**Quetiapine**

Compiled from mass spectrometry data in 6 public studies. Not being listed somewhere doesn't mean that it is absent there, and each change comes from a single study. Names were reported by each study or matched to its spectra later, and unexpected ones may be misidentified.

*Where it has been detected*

- blood serum (Homo sapiens): 3 studies
- blood plasma (Homo sapiens): 2 studies
- stool (Homo sapiens): 1 study